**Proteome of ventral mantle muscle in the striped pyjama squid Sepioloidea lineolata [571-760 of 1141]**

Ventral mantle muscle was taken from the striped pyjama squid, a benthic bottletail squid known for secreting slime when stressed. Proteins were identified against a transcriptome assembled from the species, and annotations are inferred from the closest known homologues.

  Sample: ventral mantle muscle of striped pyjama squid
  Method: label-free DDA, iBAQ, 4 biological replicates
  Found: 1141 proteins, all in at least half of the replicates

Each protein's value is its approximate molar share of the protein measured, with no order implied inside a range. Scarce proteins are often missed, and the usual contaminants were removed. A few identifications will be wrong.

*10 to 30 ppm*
gene or accession	name
m.10442	Branched-chain-amino-acid aminotransferase, cytosolic
m.10591	Prefoldin subunit 1
m.11108	40S ribosomal protein SA {ECO:0000255
m.11420	Translin
m.11895	Arginase-1
m.12894	Proteasome subunit beta type-2
m.13221	40S ribosomal protein S3a {ECO:0000255
m.13248	Ubiquitin-conjugating enzyme E2 variant 2
m.14220	Delta-1-pyrroline-5-carboxylate dehydrogenase, mitochondrial
m.14391	40S ribosomal protein S19
m.15062	Xaa-Pro aminopeptidase 1
m.15327	Elongation factor 1-delta
m.15636	40S ribosomal protein S5
m.15976	Mesencephalic astrocyte-derived neurotrophic factor
m.16067	26S proteasome non-ATPase regulatory subunit 7
m.16598	Cadherin EGF LAG seven-pass G-type receptor 3
m.16777	Putative adenosylhomocysteinase 3
m.16980	60S ribosomal protein L23
m.17337	Ribonuclease H1
m.174	Pyruvate carboxylase 1
m.17417	Glutathione S-transferase
m.17428	
m.17628	Na(+)/H(+) exchange regulatory cofactor NHE-RF1
m.17742	Guanine nucleotide-binding protein G(i) subunit alpha
m.17884	60S ribosomal protein L21
m.17885	
m.18193	Electron transfer flavoprotein subunit beta {ECO:0000305}
m.18271	Mitogen-activated protein kinase 1
m.18635	Annexin A7
m.18697	Neurofascin
m.18877	Opioid growth factor receptor-like protein 1
m.18918	Proteasome subunit beta type-1-B
m.19054	Transitional endoplasmic reticulum ATPase
m.19079	Actin-related protein 2/3 complex subunit 1A
m.19144	Hephaestin-like protein {ECO:0000303
m.19436	Inositol monophosphatase 1
m.19834	Triple functional domain protein
m.20639	Disks large 1 tumor suppressor protein
m.20783	Neurocalcin homolog
m.21239	Alanine aminotransferase 2
m.22764	Sorbitol dehydrogenase
m.22770	60S ribosomal protein L27a
m.22800	NADH dehydrogenase
m.23390	Heterogeneous nuclear ribonucleoprotein L
m.23406	Blastula protease 10
m.23874	
m.24111	Fibroblast growth factor receptor 4
m.24273	Junctophilin-1
m.24283	
m.24424	60S ribosomal protein L30
m.24471	Glyoxylate reductase/hydroxypyruvate reductase
m.24543	5'-AMP-activated protein kinase subunit beta-2
m.24626	Purine nucleoside phosphorylase
m.24684	Cytosolic non-specific dipeptidase
m.24934	Putative aquaporin-10
m.25456	60S ribosomal protein L34
m.26017	Interleukin enhancer-binding factor 2 homolog
m.26360	
m.26547	Dual specificity protein phosphatase 14
m.26744	Opioid growth factor receptor
m.26747	40S ribosomal protein S6
m.26946	MICAL-like protein 2
m.27366	Dihydropteridine reductase
m.27377	Dematin
m.27455	Sodium/calcium exchanger 2
m.27702	Myoferlin
m.27756	Obg-like ATPase 1 {ECO:0000255
m.27763	Extended synaptotagmin-2
m.27954	Abl interactor 2
m.28595	Proteasome subunit alpha type-1
m.28756	Cathepsin L
m.29271	MICOS complex subunit MIC27
m.29545	Endophilin-A2
m.30239	Myelin expression factor 2
m.30306	Nascent polypeptide-associated complex subunit alpha
m.30569	Filamin-A
m.30599	Poly(ADP-ribose) glycohydrolase ARH3
m.30905	Fructose-bisphosphate aldolase
m.31357	Scavenger receptor cysteine-rich domain superfamily protein {ECO:0000312
m.31497	Aspartyl aminopeptidase
m.31518	Plasma membrane calcium-transporting ATPase 2
m.31538	Nucleosome assembly protein 1-like 4
m.31750	Tubulin beta chain
m.32591	Ryanodine receptor
m.32836	
m.33004	Apoptosis-inducing factor 1, mitochondrial
m.33401	40S ribosomal protein S13
m.33514	Thymidine phosphorylase
m.33562	Protein phosphatase 1B
m.33572	Wiskott-Aldrich syndrome protein family member 3
m.33914	Y-box factor homolog
m.34013	NADH-cytochrome b5 reductase 3
m.34342	Titin
m.34695	Ubiquitin-like modifier-activating enzyme 1
m.34879	Membrane-associated protein Hem
m.34947	Caspase-7
m.35921	Mitochondrial fission 1 protein
m.36328	O-methyltransferase MdmC
m.36380	Betaine--homocysteine S-methyltransferase 1
m.36495	cAMP-dependent protein kinase catalytic subunit
m.36660	Mariner Mos1 transposase
m.36867	Cullin-associated NEDD8-dissociated protein 1
m.37429	NADH-ubiquinone oxidoreductase 75 kDa subunit, mitochondrial
m.37578	Heat shock cognate 71 kDa protein
m.38086	Coronin-1C
m.38124	Eukaryotic translation initiation factor 5B
m.38475	Caprin-2
m.38504	Dystroglycan
m.38518	14 kDa phosphohistidine phosphatase
m.39078	Unc-112-related protein
m.39327	Importin-5
m.39343	1,4-alpha-glucan-branching enzyme
m.39448	Peroxisome assembly factor 2
m.39608	Inter-alpha-trypsin inhibitor heavy chain H3
m.39958	von Willebrand factor A domain-containing protein 8
m.40001	Putative ferric-chelate reductase 1 homolog
m.40253	Tubulin alpha-1B chain
m.40348	Cytochrome c
m.40567	Propionyl-CoA carboxylase alpha chain, mitochondrial
m.40653	Periostin
m.40681	Inorganic pyrophosphatase
m.40886	Endophilin-B1
m.41425	C-Myc-binding protein
m.41481	Lysosomal protective protein
m.41671	Prosaposin
m.41753	Major vault protein {ECO:0000312
m.41983	Ras-related protein Rab6 {ECO:0000312
m.42216	
m.42275	Heterogeneous nuclear ribonucleoprotein D0
m.42426	S-phase kinase-associated protein 1
m.42432	LanC-like protein 3
m.42807	Trifunctional enzyme subunit beta, mitochondrial
m.42885	1-phosphatidylinositol 4,5-bisphosphate phosphodiesterase eta-2
m.43073	Polyadenylate-binding protein 1
m.43264	Ras-related protein Rab-7a
m.43501	Integrin-linked protein kinase
m.43870	Elongation factor 2
m.44591	
m.4463	Mitochondrial carrier homolog 2
m.44655	
m.44745	Calnexin
m.45078	
m.45435	Actin-related protein 3
m.45848	T-complex protein 1 subunit theta
m.46097	Leukotriene A-4 hydrolase
m.46247	40S ribosomal protein S4
m.4627	Probable NADH dehydrogenase
m.46636	
m.46641	Calcyphosin-like protein
m.46943	Polyadenylate-binding protein 2
m.47261	70 kDa neurofilament protein
m.47906	Spectrin alpha chain
m.48233	Phosphate-regulating neutral endopeptidase
m.50056	Malignant T-cell-amplified sequence 1
m.50193	
m.50197	
m.50199	
m.50201	
m.50227	
m.50263	Cathepsin B
m.50463	Serine/threonine-protein phosphatase PP1-gamma catalytic subunit {ECO:0000250
m.50495	
m.50499	
m.50747	
m.50991	MICOS complex subunit Mic60
m.52346	UTP--glucose-1-phosphate uridylyltransferase
m.5242	Calcium uniporter protein, mitochondrial
m.5280	Actin-5C
m.53190	Integrin beta pat-3
m.54059	Poly(U)-specific endoribonuclease-C
m.5414	Small nuclear ribonucleoprotein Sm D3
m.54646	Proteasome subunit beta type-4
m.54847	Thioredoxin-dependent peroxide reductase, mitochondrial
m.55040	Titin
m.55668	Complement component 1 Q subcomponent-binding protein, mitochondrial
m.55682	Pyruvate carboxylase, mitochondrial
m.56673	Electroneutral sodium bicarbonate exchanger 1
m.56819	
m.5772	Proteasome subunit beta type-3
m.57849	Glucose 1,6-bisphosphate synthase
m.58912	
m.59678	Trans-2-enoyl-CoA reductase, mitochondrial
m.60520	
m.60926	Methyltransferase-like protein 7A
m.61120	Cytochrome c oxidase subunit 4 isoform 2, mitochondrial
m.726	Ubiquitin-fold modifier 1
m.7291	3-hydroxyacyl-CoA dehydrogenase type-2
m.7445	60S ribosomal protein L10a-2
m.7545	Acyl-protein thioesterase 1
m.8597	Proteasome subunit beta type-7